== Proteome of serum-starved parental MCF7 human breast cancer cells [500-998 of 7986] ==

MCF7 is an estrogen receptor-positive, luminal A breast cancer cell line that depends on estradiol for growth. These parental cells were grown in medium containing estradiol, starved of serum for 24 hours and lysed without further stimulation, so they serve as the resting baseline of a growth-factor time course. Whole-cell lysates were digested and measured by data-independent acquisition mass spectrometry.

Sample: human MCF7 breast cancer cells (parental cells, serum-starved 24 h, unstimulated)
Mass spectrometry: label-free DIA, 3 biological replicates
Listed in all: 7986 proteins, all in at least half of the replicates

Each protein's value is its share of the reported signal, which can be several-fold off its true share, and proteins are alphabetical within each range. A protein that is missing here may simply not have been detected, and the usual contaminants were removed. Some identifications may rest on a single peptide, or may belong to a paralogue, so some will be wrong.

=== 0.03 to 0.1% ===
ACTN4
AIMP1
AIMP2
AK2
ATP5ME
ATP5MG
CDK1
DSP
EDF1
EIF3I
EIF4E
ENSA
FDFT1
FUS
IDH3A
IPO4
IQGAP1
LGALS3
MCCC2
MCM2
MYBBP1A
PAFAH1B2
PSMB3
PSMC3
PSME3
RBM8A
REEP5
RPS27
RTRAF
SNRPE
SUPT16H
TFRC
THRAP3
TMED10
TOMM40
TST

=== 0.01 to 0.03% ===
ABAT
ABCA6
ABCE1
ABCF1
ABRACL
ACAA2
ACADM
ACADVL
ACAT1
ACAT2
ACO2
ACOT13
ACTL6A
ACTN1
ACTR2
ADIRF
ADRM1
AHSA1
AK1
AKR1A1
ALDH7A1
ALDH9A1
ANXA2
ANXA7
AP1B1
AP1G1
AP2A1
AP2B1
APEH
API5
APMAP
ARF5
ARHGAP1
ARL1
ARL3
ARPC1B
ARPC2
ARPC3
ARPC5
ATP2A2
ATP5F1D
ATP5MF
ATP6V1A
BAG3
BAG6
BCAP31
BCLAF1
BLOC1S2
BOLA2
BSG
BTF3
BTF3L4
BZW1
C11orf98
CALM1/CALM2/CALM3
CALU
CAPN1
CAPNS1
CAT
CBR1
CBS
CBX5
CCAR2
CCDC47
CD9
CDC37
CDC5L
CELF1
CHCHD3
CHD4
CHLSN
CIRBP
CLIC3
CLINT1
CLTA
CLTB
CMPK1
CNPY2
COPB1
COPB2
COPS3
COX7A2
COX7C
CPNE3
CPT1A
CRKL
CTNNA1
CTNNBL1
CTPS1
CTSB
CYB5B
CYB5R3
DARS2
DAZAP1
DCTN2
DCTPP1
DDX27
DDX39A
DDX3X
DDX42
DDX46
DDX6
DEK
DENR
DHX15
DLAT
DNAAF5
DNAJA1
DNAJC8
DNM2
DNPEP
DPP3
DPY30
DTYMK
DYNC1H1
ECH1
ECI1
EEF1A2
EEF1E1
EFTUD2
EIF2A
EIF2S2
EIF2S3
EIF3D
EIF3E
EIF3J
EIF3L
EIF4B
EIF4G2
EIF5B
ELOC
EPCAM
EPPK1
EPRS1
ERGIC1
EZR
FAM136A
FARSA
FARSB
FBL
FBP2
FDXR
FH
FIS1
FLNA
G3BP1
GAA
GALK1
GBP1
GCN1
GET3
GFM1
GFPT1
GFUS
GGCT
GLUD1
GNAS
GNB1
GNB2
GNPNAT1
GPD1L
GPD2
GRB2
GRHPR
GSPT1
GSPT2
GSR
GSS
GTF2I
GYG1
H1-3
H2BC20P/H2BC19P
HADH
HDDC3
HDLBP
HEXB
HM13
HMGA1
HMGN1
HNRNPA1
HNRNPH2
HNRNPUL1
HPRT1
HSD17B4
HSP90AA4P
HSP90AB2P
HSP90AB3P
HSP90AB4P
HSPBP1
HUWE1
IARS2
IDH3G
IMMT
IPO5
IPO7
ISG15
ITGA2
ITGB1
IVD
JPT2
KAT2B
KIF5B
LAD1
LAMP1
LAP3
LARS1
LASP1
LMAN1
LMNB2
LRBA
LRRC47
LSM2
LSM3
LSM4
LSM6
LSM7
LUC7L2
LYPLA1
MACROD1
MAGED2
MAP4
MAPK3
MAPRE1
MARS1
MAT2A
MAT2B
MAVS
MCM4
MCM6
MCM7
MCTS1
MGST1
MRPL12
MRPS23
MRPS34
MSH6
MTA2
MTCH2
MTHFD2
MTPN
MVD
MYEF2
MYH14
MYL12B/MYL12A
MYOF
NAA15
NAA50
NAMPT
NAP1L4
NAXE
NDUFA4
NDUFAF2
NDUFB11
NDUFS1
NDUFV1
NIT2
NPM3
NQO1
NRAS
NSF
NSUN2
NUDC
NUDT5
NUMA1
NUP210
OGDH
OTUB1
PABPC4
PAK2
PAXBP1
PBDC1
PCBD1
PCK2
PDCD11
PDCD4
PDCD5
PDCD6
PDCD6IP
PDHA1
PDHB
PDXK
PFDN2
PFDN5
PFDN6
PFN2
PGAM5
PGLS
PGM2
PGP
PGRMC1
PKP3
PLEC
PLP2
PMM2
PMPCB
PNPT1
PPA2
PPID
PPIH
PPM1G
PPME1
PPT1
PRMT1
PRMT5
PRPF40A
PRPF6
PRXL2A
PSMA2
PSMC1
PSMC5
PSMC6
PSMD1
PSMD11
PSMD13
PSMD2
PSMD3
PSMD5
PSMD6
PSMD7
PSMD9
PSMG1
PTBP2
PTPA
PTPN1
PTRH2
PYCARD
PYCR1
QARS1
RAB1B
RABIF
RAC1
RALY
RANGAP1
RBBP4
RBM14
RBM3
RBM39
RCN1
RCN2
RMND1
RNPS1
RPA1
RPA3
RPL39/RPL39P5
RPN2
RPS26
RPS29
RPS6
RPS6KB1
RRP12
RSL1D1
RTCB
S100A14
S100A16
SAE1
SAP18
SART3
SBDS
SCP2
SEC24C
SEC31A
SEPTIN7
SF3A1
SF3A3
SF3B6
SGTA
SHMT1
SLC1A5
SLC25A10
SLC25A11
SLC25A4
SMARCA5
SMS
SMU1
SNRNP200
SNRPA
SNRPB2
SNRPGP15/SNRPG
SNU13
SNX5
SORD
SPCS2
SPCS3
SPR
SPTAN1
SPTBN1
SRI
SRP54
SRP68
SRRM2
SRRT
SRSF6
SSR1
STAT1
STAU1
STOML2
STRAP
STUB1
SUCLA2
SUCLG1
SUCLG2
SULT2B1
SYPL1
TARS1
TBCB
TCEA1
TCERG1
TCOF1
TFAM
TFG
TGIF1
THEM6
TLN1
TMED4
TMEM43
TNPO1
TOMM20
TOMM34
TOMM70
TPD52
TPD52L1
TPR
TRA2A
TRA2B
TRAPPC3
TRIM25
TRIM33
TRMT10C
TSFM
TSN
TUBA1C
TUBB4A
TXNDC5
TXNL1
TXNRD1
U2AF1
UBA2
UBE2K
UBE2L3
UBE2Z
UBXN1
UGP2
UNC45A
UPF1
UQCRB
UQCRC2
UQCRH
UQCRQ
VAPA
VARS1
VAT1
VCL
VDAC3
VPS26A
VPS35
WARS1
WDR1
WDR77
XRN2
YARS1
YBX3
YWHAH
ZNF385A